Title: Phosphosite changes in human HFF-1 fibroblasts at 24 hours of monkeypox virus infection (1 to 171 of 1372)

HFF-1 primary human foreskin fibroblasts were infected with monkeypox virus at a multiplicity of three for 24 hours and compared with mock-infected cells harvested at the same time. Phosphopeptides were enriched on titanium dioxide and quantified by label-free mass spectrometry. By this time the poxvirus replication cycle is well advanced, and host protein synthesis is increasingly taken over by the virus.

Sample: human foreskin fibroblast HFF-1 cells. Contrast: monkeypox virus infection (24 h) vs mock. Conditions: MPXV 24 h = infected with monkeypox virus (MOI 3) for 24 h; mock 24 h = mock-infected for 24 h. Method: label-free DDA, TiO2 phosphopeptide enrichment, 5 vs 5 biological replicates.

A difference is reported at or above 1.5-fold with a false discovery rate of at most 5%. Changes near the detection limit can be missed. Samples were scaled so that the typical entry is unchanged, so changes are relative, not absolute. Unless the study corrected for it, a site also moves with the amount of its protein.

Of 4350 phosphorylation sites compared, 777 were higher and 595 lower in “MPXV 24 h” than in “mock 24 h”.

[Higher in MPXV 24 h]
• RPS2 T285 (Small ribosomal subunit protein uS5) [P15880]: 200×, q=4e-06
• RPS2 S281 (Small ribosomal subunit protein uS5) [P15880]: 170×, q=6e-06
• TCP1 S551 (T-complex protein 1 subunit alpha) [P17987]: 25×, q=3e-06
• LMO7 S1516 (LIM domain only protein 7) [Q8WWI1]: 17×, q=0.003
• PPP1R7 S12 (Protein phosphatase 1 regulatory subunit 7) [Q15435]: 15×, q=4e-07
• OXSR1 S427 (Serine/threonine-protein kinase OSR1) [O95747]: 15×, q=0.0002
• PAFAH1B2 S2 (Platelet-activating factor acetylhydrolase IB subunit alpha2) [P68402]: 15×, q=8e-09
• TRA2B S97 (Transformer-2 protein homolog beta) [P62995]: 13×, q=0.007
• NES S702 (Nestin) [P48681]: 11×, q=4e-07
• TCP1 S544 (T-complex protein 1 subunit alpha) [P17987]: 11×, q=5e-06
• SRRM1 S683 and/or S685 (Serine/arginine repetitive matrix protein 1) [Q8IYB3]: 11×, q=0.03
• VIM S299 (Vimentin) [P08670]: 11×, q=4e-06
• DYNC1LI1 T513 (Cytoplasmic dynein 1 light intermediate chain 1) [Q9Y6G9]: 11×, q=6e-07
• UFL1 S458 (E3 UFM1-protein ligase 1) [O94874]: 11×, q=0.003
• MAPK14 S2 (Mitogen-activated protein kinase 14) [Q16539]: 10×, q=5e-06
• SNIP1 S153 (Smad nuclear-interacting protein 1) [Q8TAD8]: 10×, q=5e-06
• NUP188 S1709 (Nucleoporin NUP188) [Q5SRE5]: 9.7×, q=2e-06
• NES S548 (Nestin) [P48681]: 9.3×, q=5e-07
• LMO7 S1510 (LIM domain only protein 7) [Q8WWI1]: 8.4×, q=0.003
• SRSF3 S138 and/or S140 (Serine/arginine-rich splicing factor 3) [P84103]: 8.2×, q=0.02
• NDRG3 T329 (Protein NDRG3) [Q9UGV2]: 8×, q=0.0003
• NUP188 S1717 (Nucleoporin NUP188) [Q5SRE5]: 8×, q=2e-06
• C2orf49 S193 (Ashwin) [Q9BVC5]: 7.7×, q=2e-05
• AHNAK S135 (Neuroblast differentiation-associated protein AHNAK) [Q09666]: 7.6×, q=1e-06
• RRBP1 S1277 (Ribosome-binding protein 1) [Q9P2E9]: 7.5×, q=3e-06
• ARHGEF40 S401 (Rho guanine nucleotide exchange factor 40) [Q8TER5]: 7.2×, q=0.0002
• SEC22B S137 (Vesicle-trafficking protein SEC22b) [O75396]: 7.2×, q=7e-07
• MAPK14 T180 (Mitogen-activated protein kinase 14) [Q16539]: 7×, q=1e-06
• MAPK14 Y182 (Mitogen-activated protein kinase 14) [Q16539]: 7×, q=1e-06
• DYNC1LI1 S516 (Cytoplasmic dynein 1 light intermediate chain 1) [Q9Y6G9]: 6.8×, q=6e-07
• DTL S485 (Denticleless protein homolog) [Q9NZJ0]: 6.3×, q=0.0008
• LIMCH1 S231 (LIM and calponin homology domains-containing protein 1) [Q9UPQ0]: 6.2×, q=0.0006
• PPP1R12A S507 (Protein phosphatase 1 regulatory subunit 12A) [O14974]: 6.1×, q=0.0001
• DTL S490 (Denticleless protein homolog) [Q9NZJ0]: 6×, q=6e-06
• DYNC1LI1 S510 (Cytoplasmic dynein 1 light intermediate chain 1) [Q9Y6G9]: 5.9×, q=0.0003
• MYLK S1773 (Myosin light chain kinase, smooth muscle) [Q15746]: 5.7×, q=3e-06
• AKAP12 S483 (A-kinase anchor protein 12) [Q02952]: 5.7×, q=5e-05
• YBX1 S209 (Y-box-binding protein 1) [P67809]: 5.6×, q=0.0003
• CEP170 S1165 (Centrosomal protein of 170 kDa) [Q5SW79]: 5.6×, q=2e-06
• HMGA1 S44 (High mobility group protein HMG-I/HMG-Y) [P17096]: 5.6×, q=0.0001
• OXTR S368 (Oxytocin receptor) [P30559]: 5.5×, q=0.008
• DBNL S269 (Drebrin-like protein) [Q9UJU6]: 5.3×, q=0.003
• DYNC1I2 S104 (Cytoplasmic dynein 1 intermediate chain 2) [Q13409]: 5.2×, q=4e-05

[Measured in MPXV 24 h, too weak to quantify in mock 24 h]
• RPS2 T278 (Small ribosomal subunit protein uS5) [P15880]: 5/5 replicates
• RPS2 T276 (Small ribosomal subunit protein uS5) [P15880]: 5/5 replicates
• RPS2 T293 (Small ribosomal subunit protein uS5) [P15880]: 5/5 replicates
• ENSA S2 (Alpha-endosulfine) [O43768]: 5/5 replicates
• SET/SETSIP S161 (Protein SET) [Q01105]: 5/5 replicates
• EIF4B T506 (Eukaryotic translation initiation factor 4B) [P23588]: 4/5 replicates
• DYNC1I2 S101 (Cytoplasmic dynein 1 intermediate chain 2) [Q13409]: 5/5 replicates
• HNRNPA2B1 S341 (Heterogeneous nuclear ribonucleoproteins A2/B1) [P22626]: 5/5 replicates
• SRP68 S16 (Signal recognition particle subunit SRP68) [Q9UHB9]: 4/5 replicates
• RPS3 S224 (Small ribosomal subunit protein uS3) [P23396]: 5/5 replicates
• OPTN S526 (Optineurin) [Q96CV9]: 4/5 replicates
• GBF1 S1785 (Golgi-specific brefeldin A-resistance guanine nucleotide exchange factor 1) [Q92538]: 5/5 replicates
• GBF1 S1781 (Golgi-specific brefeldin A-resistance guanine nucleotide exchange factor 1) [Q92538]: 4/5 replicates
• NCBP1 S7 (Nuclear cap-binding protein subunit 1) [Q09161]: 4/5 replicates
• ARFGEF2 S277 (Brefeldin A-inhibited guanine nucleotide-exchange protein 2) [Q9Y6D5]: 4/5 replicates
• RAD23B S166 (UV excision repair protein RAD23 homolog B) [P54727]: 5/5 replicates
• ANKZF1 S56 (tRNA endonuclease ANKZF1) [Q9H8Y5]: 4/5 replicates
• NES S945 (Nestin) [P48681]: 5/5 replicates
• HMGA1 S5 (High mobility group protein HMG-I/HMG-Y) [P17096]: 5/5 replicates
• SIMC1 S651 (SUMO-interacting motif-containing protein 1) [Q8NDZ2]: 5/5 replicates
• ADRM1 S405 (Proteasomal ubiquitin receptor ADRM1) [Q16186]: 5/5 replicates
• MAP1B S1154 (Microtubule-associated protein 1B) [P46821]: 5/5 replicates
• RIF1 S1688 (Telomere-associated protein RIF1) [Q5UIP0]: 4/5 replicates
• EPRS1 S998 (Bifunctional glutamate/proline--tRNA ligase) [P07814]: 5/5 replicates
• EML3 S156 (Echinoderm microtubule-associated protein-like 3) [Q32P44]: 4/5 replicates
• HNRNPL S185 (Heterogeneous nuclear ribonucleoprotein L) [P14866]: 5/5 replicates
• COPB2 T869 (Coatomer subunit beta') [P35606]: 5/5 replicates
• RRBP1 S978 (Ribosome-binding protein 1) [Q9P2E9]: 5/5 replicates
• ESYT2 T701 (Extended synaptotagmin-2) [A0FGR8]: 5/5 replicates
• NES S746 (Nestin) [P48681]: 5/5 replicates
• ROCK1 S1336 (Rho-associated protein kinase 1) [Q13464]: 4/5 replicates
• MAPK8/MAPK10 T183 and/or Y185 (Mitogen-activated protein kinase 8) [P45983]: 5/5 replicates
• TNKS1BP1 S1248 (182 kDa tankyrase-1-binding protein) [Q9C0C2]: 5/5 replicates
• USP9X S588 (Ubiquitin carboxyl-terminal hydrolase 9X) [Q93008]: 5/5 replicates
• YBX1 T271 (Y-box-binding protein 1) [P67809]: 5/5 replicates
• RPS3A S263 (Small ribosomal subunit protein eS1) [P61247]: 5/5 replicates
• ROCK1 S1341 (Rho-associated protein kinase 1) [Q13464]: 5/5 replicates
• ZC3H11A/ZC3H11B S761 (Zinc finger CCCH domain-containing protein 11A) [O75152]: 4/5 replicates
• SMG8 S668 (Nonsense-mediated mRNA decay factor SMG8) [Q8ND04]: 4/5 replicates
• TBC1D9B S427 (TBC1 domain family member 9B) [Q66K14]: 4/5 replicates
• PWP1 S57 (Periodic tryptophan protein 1 homolog) [Q13610]: 5/5 replicates
• EPRS1 S885 (Bifunctional glutamate/proline--tRNA ligase) [P07814]: 4/5 replicates
• TNKS1BP1 S1328 (182 kDa tankyrase-1-binding protein) [Q9C0C2]: 4/5 replicates

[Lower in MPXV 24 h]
• SRRM2 S910 (Serine/arginine repetitive matrix protein 2) [Q9UQ35]: 19×, q=0.01
• PALLD S1101 (Palladin) [Q8WX93]: 16×, q=1e-06
• TMPO S159 (Lamina-associated polypeptide 2, isoform alpha) [P42166]: 11×, q=1e-05
• UTP14A S29 (U3 small nucleolar RNA-associated protein 14 homolog A) [Q9BVJ6]: 9.1×, q=0.001
• MAP1B S541 (Microtubule-associated protein 1B) [P46821]: 7.8×, q=3e-05
• KAT7 S57 (Histone acetyltransferase KAT7) [O95251]: 7.7×, q=4e-05
• HP1BP3 S446 (Heterochromatin protein 1-binding protein 3) [Q5SSJ5]: 7.3×, q=0.003
• RPS6 T241 (Small ribosomal subunit protein eS6) [P62753]: 7.2×, q=7e-05
• HP1BP3 S441 (Heterochromatin protein 1-binding protein 3) [Q5SSJ5]: 6.9×, q=0.003
• UTP14A S31 (U3 small nucleolar RNA-associated protein 14 homolog A) [Q9BVJ6]: 6.4×, q=0.003
• HP1BP3 S442 (Heterochromatin protein 1-binding protein 3) [Q5SSJ5]: 6.3×, q=0.007
• NCOR2 S2197 (Nuclear receptor corepressor 2) [Q9Y618]: 6.3×, q=0.002
• TBX3 S432 (T-box transcription factor TBX3) [O15119]: 6.2×, q=8e-06
• CTNND1 S352 (Catenin delta-1) [O60716]: 5.8×, q=4e-06
• CTNND1 S349 (Catenin delta-1) [O60716]: 5.7×, q=5e-06
• FRMD6 S542 (FERM domain-containing protein 6) [Q96NE9]: 5.6×, q=4e-05
• OXTR S369 (Oxytocin receptor) [P30559]: 5.4×, q=0.01
• CHD2 S1807 (Chromodomain-helicase-DNA-binding protein 2) [O14647]: 5.3×, q=0.006
• IRF2BP2 S457 (Interferon regulatory factor 2-binding protein 2) [Q7Z5L9]: 5.1×, q=9e-05
• TMPO T160 (Lamina-associated polypeptide 2, isoform alpha) [P42166]: 5.1×, q=1e-06
• SRRM2 S1542 (Serine/arginine repetitive matrix protein 2) [Q9UQ35]: 4.9×, q=0.001
• PPFIA1 S239 (Liprin-alpha-1) [Q13136]: 4.9×, q=0.03
• PXN S258 (Paxillin) [P49023]: 4.8×, q=4e-06
• PXN S261 (Paxillin) [P49023]: 4.8×, q=1e-06
• TNS1 S1411 (Tensin-1) [Q9HBL0]: 4.7×, q=1e-06
• AHNAK S5739 (Neuroblast differentiation-associated protein AHNAK) [Q09666]: 4.7×, q=0.0002
• IRS1 T446 and/or T453 (Insulin receptor substrate 1) [P35568]: 4.6×, q=0.002
• NFIC S343 (Nuclear factor 1 C-type) [P08651]: 4.6×, q=0.0007
• LMNB1/LMNB2 S391 (Lamin-B1) [P20700]: 4.4×, q=3e-06
• SASH1 S507 (SAM and SH3 domain-containing protein 1) [O94885]: 4.4×, q=9e-06
• TBX3 S438 (T-box transcription factor TBX3) [O15119]: 4.4×, q=0.02
• TNS1 S806 (Tensin-1) [Q9HBL0]: 4.4×, q=0.0004
• LMNB1/LMNB2 S393 (Lamin-B1) [P20700]: 4.3×, q=3e-06
• TNS3 S1149 (Tensin-3) [Q68CZ2]: 4.3×, q=0.0002
• OXTR S366 (Oxytocin receptor) [P30559]: 4.2×, q=1e-05
• PLEC S4618 (Plectin) [Q15149]: 4.2×, q=5e-06
• TCOF1 S1228 (Treacle protein) [Q13428]: 4.1×, q=0.0002
• LMO7 S709 (LIM domain only protein 7) [Q8WWI1]: 4.1×, q=0.002
• LMNA S403 (Prelamin-A/C) [P02545]: 4.1×, q=0.002
• ACTN4/ACTN2/ACTN3/… S159 (Alpha-actinin-4) [O43707]: 4×, q=0.0003
• FMN2 S436 (Formin-2) [Q9NZ56]: 4×, q=0.007
• TNS1 T813 (Tensin-1) [Q9HBL0]: 4×, q=0.0001

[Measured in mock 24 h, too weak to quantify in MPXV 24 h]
• HIRIP3 S142 and/or S143 (HIRA-interacting protein 3) [Q9BW71]: 5/5 replicates
• AKAP12 S544 (A-kinase anchor protein 12) [Q02952]: 5/5 replicates
• HDAC1 S393 (Histone deacetylase 1) [Q13547]: 4/5 replicates
• RPS3 T221 (Small ribosomal subunit protein uS3) [P23396]: 5/5 replicates
• ARHGEF2 S177 (Rho guanine nucleotide exchange factor 2) [Q92974]: 5/5 replicates
• DNAJC1 S430 (DnaJ homolog subfamily C member 1) [Q96KC8]: 4/5 replicates
• RIN1 S333 (Ras and Rab interactor 1) [Q13671]: 4/5 replicates
• RIN1 S337 (Ras and Rab interactor 1) [Q13671]: 4/5 replicates
• CTNND1 T916 (Catenin delta-1) [O60716]: 4/5 replicates
• KANK2 T143 (KN motif and ankyrin repeat domain-containing protein 2) [Q63ZY3]: 4/5 replicates
• LEMD2 S139 (LEM domain-containing protein 2) [Q8NC56]: 4/5 replicates
• MAP1B S1339 (Microtubule-associated protein 1B) [P46821]: 4/5 replicates
• TTYH3 S520 (Protein tweety homolog 3) [Q9C0H2]: 4/5 replicates
• RNF4 S94 and/or S95 (E3 ubiquitin-protein ligase RNF4) [P78317]: 5/5 replicates
• NCOR2 S2058 (Nuclear receptor corepressor 2) [Q9Y618]: 5/5 replicates
• TNS1 S1517 (Tensin-1) [Q9HBL0]: 4/5 replicates
• LARP1 S75 (La-related protein 1) [Q6PKG0]: 4/5 replicates
• NEXN S564 (Nexilin) [Q0ZGT2]: 5/5 replicates
• XRCC1 T257 (DNA repair protein XRCC1) [P18887]: 4/5 replicates
• XRCC1 S266 (DNA repair protein XRCC1) [P18887]: 4/5 replicates
• UNC93B1 S547 and/or S550 (Protein unc-93 homolog B1) [Q9H1C4]: 5/5 replicates
• RAI14 S317 (Ankycorbin) [Q9P0K7]: 5/5 replicates
• H1-4 T18 (Histone H1.4) [P10412]: 5/5 replicates
• EIF4G1 T207 (Eukaryotic translation initiation factor 4 gamma 1) [Q04637]: 4/5 replicates
• EEF2K S74 (Eukaryotic elongation factor 2 kinase) [O00418]: 5/5 replicates
• SIPA1L1 S1443 (Signal-induced proliferation-associated 1-like protein 1) [O43166]: 4/5 replicates
• NIBAN1 S592 (Protein Niban 1) [Q9BZQ8]: 4/5 replicates
• NEXN S569 (Nexilin) [Q0ZGT2]: 5/5 replicates
• AR S96 (Androgen receptor) [P10275]: 4/5 replicates
• FLCN S71 (Folliculin) [Q8NFG4]: 4/5 replicates
• DST S2215 (Dystonin) [Q03001]: 4/5 replicates
• TCF12 S540 (Transcription factor 12) [Q99081]: 4/5 replicates
• NIBAN1 S596 (Protein Niban 1) [Q9BZQ8]: 4/5 replicates
• TAF7 S264 (Transcription initiation factor TFIID subunit 7) [Q15545]: 4/5 replicates
• TANC2 S238 (Protein TANC2) [Q9HCD6]: 5/5 replicates
• ELAC2 S208 (Zinc phosphodiesterase ELAC protein 2) [Q9BQ52]: 4/5 replicates
• VIM T3 (Vimentin) [P08670]: 4/5 replicates
• NBAS S473 (NBAS subunit of NRZ tethering complex) [A2RRP1]: 5/5 replicates
• PEAK1 S568 (Inactive tyrosine-protein kinase PEAK1) [Q9H792]: 5/5 replicates
• DOP1B S721 (Protein DOP1B) [Q9Y3R5]: 4/5 replicates
• LAS1L S238 (Ribosomal biogenesis protein LAS1L) [Q9Y4W2]: 4/5 replicates
• LAS1L S235 (Ribosomal biogenesis protein LAS1L) [Q9Y4W2]: 4/5 replicates
• SIPA1L1 S1390 (Signal-induced proliferation-associated 1-like protein 1) [O43166]: 5/5 replicates

Dual phosphorylation of the p38 MAPK (MAPK14) activation loop at T180 and Y182 rises, consistent with activation of stress kinase signalling. Several ribosomal protein uS5 (RPS2) tail sites and some RPS3 sites are higher, or detected only in infected cells. Sites on HP1BP3, LAP2 (TMPO), catenin delta-1 and paxillin S258/S261 fall; fewer sites are detected in infected cells overall, so calls of detection on one side only need care.